== Serum proteins in dogs with uncomplicated Babesia rossi babesiosis compared with healthy dogs ==

Babesia rossi is a tick-borne protozoan that invades red blood cells and causes the most severe form of canine babesiosis. Serum was taken from naturally infected dogs that were admitted without signs of organ failure, severe anaemia or collapse, and from healthy dogs whose health was checked by blood work and urinalysis. Each sample was labelled with tandem mass tags and measured against a pooled internal standard.

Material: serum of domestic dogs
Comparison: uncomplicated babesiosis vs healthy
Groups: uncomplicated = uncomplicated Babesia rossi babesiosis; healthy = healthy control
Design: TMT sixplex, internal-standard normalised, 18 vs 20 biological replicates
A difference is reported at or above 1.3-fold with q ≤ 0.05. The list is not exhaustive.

Of 121 proteins tested, 13 were higher and 8 lower in “uncomplicated” than in “healthy”.

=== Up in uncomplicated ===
LOC100685620, Alpha-1-acid glycoprotein [2.3×, 17/18 agree]
A0A5F4CSF0, Ig-like domain-containing protein [1.9×, 13/18 agree]
ITIH4, Inter-alpha-trypsin inhibitor heavy chain 4 [1.9×, 18/18 agree]
APOE, Apolipoprotein E [1.8×, 17/18 agree]
QSOX1, Sulfhydryl oxidase [1.6×, 18/18 agree]
FGG, Fibrinogen gamma chain [1.5×, 16/18 agree]
ITIH3, Uncharacterized protein [1.5×, 18/18 agree]
SERPINA3, SERPIN domain-containing protein [1.5×, 16/18 agree]
A0A5F4C493, Ig-like domain-containing protein [1.4×, 15/18 agree]
LRG1, Leucine rich alpha-2-glycoprotein 1 [1.4×, 18/18 agree]
TGFBI, Transforming growth factor-beta-induced protein ig-h3 [1.3×, 13/14 agree]
A0A5F4CSP7, Ig-like domain-containing protein [1.3×, 12/17 agree]
C6, Complement component C6 [1.3×, 14/18 agree]

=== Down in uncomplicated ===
A0A5F4BTN9, Ig-like domain-containing protein [2.2×, 10/12 agree]
PON3, Paraoxonase [1.9×, 10/11 agree]
RBP4, Plasma retinol-binding protein [1.7×, 17/17 agree]
F11, Coagulation factor XI [1.4×, 8/9 agree]
LOC611458, Uncharacterized protein [1.4×, 18/18 agree]
APOA1, Apolipoprotein A-I [1.4×, 18/18 agree]
SHBG, Sex hormone binding globulin [1.3×, 16/17 agree]
AFP, Alpha fetoprotein [1.3×, 18/18 agree]

The proteins that rise are mostly positive acute-phase reactants, including alpha-1-acid glycoprotein, inter-alpha-trypsin inhibitor heavy chain 4, a serpin A3 homologue, leucine-rich alpha-2-glycoprotein and fibrinogen gamma chain, together with several immunoglobulin domains. Proteins that typically fall during inflammation, such as retinol-binding protein, apolipoprotein A-I and paraoxonase, are lower. The study was retrospective, so age, sex and breed were not matched between groups.